**Rattus norvegicus Tmem11 (Transmembrane protein 11, mitochondrial)**

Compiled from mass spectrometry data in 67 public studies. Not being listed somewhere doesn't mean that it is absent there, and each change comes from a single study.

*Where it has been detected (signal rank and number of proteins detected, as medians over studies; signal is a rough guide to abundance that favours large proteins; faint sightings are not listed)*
medial prefrontal cortex — no. 610 of 4500 (1 study)
cerebral cortex — no. 930 of 3900 (1 study)
atrial cardiomyocytes — no. 1000 of 4400 (1 study)
skeletal muscle — no. 670 of 1700 (1 study)
cerebellum molecular layer — no. 1200 of 5100 (1 study)
lung — no. 1400 of 6400 (2 studies, 1000 to 1700)
kidney tubules — no. 1300 of 5900 (1 study)
cerebellar white matter — no. 1200 of 4900 (1 study)
heart left ventricle — no. 1000 of 3300 (3 studies, 620 to 1800)
heart — no. 1200 of 4200 (9 studies, middle half 1100 to 1400)
spinal cord — no. 1300 of 4900 (3 studies, 1200 to 2800)
Sertoli cells — no. 1300 of 4400 (1 study)
NR8383 cells — no. 1300 of 3700 (2 studies, 900 to 1600)
INS-1E cells — no. 1700 of 6300 (2 studies)
glomerulus — no. 1700 of 6200 (1 study)
nucleus accumbens — no. 1700 of 5900 (2 studies, 560 to 2900)
hippocampus — no. 1600 of 4600 (8 studies, middle half 1200 to 2400)
spermatocytes — no. 1500 of 4300 (1 study)
right ventricle — no. 1800 of 5300 (1 study)
heart ventricle — no. 1100 of 2100 (1 study)
cardiomyocytes — no. 930 of 1500 (1 study)
muscle — no. 920 of 1400 (1 study)
left ventricle — no. 1800 of 5400 (1 study)
spermatids — no. 1600 of 4200 (1 study)
brain — no. 1400 of 2800 (7 studies, 790 to 2200)
prostate — no. 1600 of 3900 (1 study)
medial amygdala — no. 1800 of 4500 (1 study)
cultured neuronal cells — no. 2200 of 6300 (1 study)
liver — no. 1700 of 3500 (8 studies, middle half 1600 to 2000)
lateral septum — no. 1800 of 3800 (1 study)
bone marrow mesenchymal stromal cells — no. 2500 of 7300 (1 study)
kidney — no. 1600 of 2900 (5 studies, 1400 to 2700)
testis — no. 1600 of 2900 (3 studies, 1600 to 1800)
trigeminal ganglion — no. 2100 of 4800 (1 study)
RCS cells — no. 1900 of 3400 (1 study)
neocortex — no. 1800 of 3300 (1 study)
left atrium — no. 2500 of 5600 (1 study)
INS-1 832/13 cells — no. 2000 of 3200 (1 study)
R28 cells — no. 2300 of 4200 (1 study)
right atrium — no. 3000 of 5700 (1 study)
cortical neurons — no. 2800 of 4700 (1 study)
frontal cortex — no. 3100 of 5800 (2 studies, 2000 to 4200)
INS-1 cells — no. 3000 of 4600 (1 study)
primitive heart tube — no. 3900 of 7100 (1 study)
heart primordium — no. 4000 of 7200 (1 study)
neurointermediate lobe of pituitary — no. 4300 of 7400 (2 studies, 3900 to 4700)

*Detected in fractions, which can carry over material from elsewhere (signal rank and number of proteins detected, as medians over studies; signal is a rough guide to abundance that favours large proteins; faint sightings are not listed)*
INS-1E cells, nucleus — no. 600 of 9300 (1 study)
INS-1E cells, membranes — no. 740 of 9300 (1 study)

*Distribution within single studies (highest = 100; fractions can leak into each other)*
skeletal muscle 100, brain 99, heart 62, kidney 33, down to spleen 12
angiotumoroids 100, microvascular fragment spheroids 91, tumor cell spheroids 41
fractions of INS-1E cells: nucleus 100, membranes 48, whole 18

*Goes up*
angiotumoroids of primary rat breast tumor cells co-cultured with adipose-derived microvascular fragments in low-attachment culture vs spheroids of primary rat breast tumor cells grown in low-attachment culture | angiotumoroid (tumor cells plus microvascular fragments) vs tumor cell spheroid | 2.4-fold (n=4)
membrane-enriched fraction of rat L6 myoblast cell line differentiated into myotubes | 3 days of differentiation vs undifferentiated myoblasts | 1.8-fold (n=3)
membrane-enriched fraction of rat L6 myoblast cell line differentiated into myotubes | 7-day myotubes vs undifferentiated myoblasts | 2.1-fold (n=3)

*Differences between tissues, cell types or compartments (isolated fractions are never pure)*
Rattus norvegicus INS-1E cells | membrane fraction vs total lysate | 2.1-fold higher (n=3)
Rattus norvegicus INS-1E cells | nucleus vs total lysate | 5.2-fold higher (n=3)
heart tissue of rats | left atrium vs left ventricle | 2.2-fold lower (n=3)
Rattus norvegicus | liver vs brain | 5.2-fold lower (n=8, technical repeats)
Rattus norvegicus | skeletal muscle vs liver, both fresh frozen | 1.6-fold higher (n=4)
heart tissue of rats | right atrium vs right ventricle | 2.9-fold lower (n=3)

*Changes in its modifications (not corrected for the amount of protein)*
S15 phosphorylation (B0BN86): differentiated rat L6 myotubes | DNP vs untreated | 3.4-fold higher (n=4)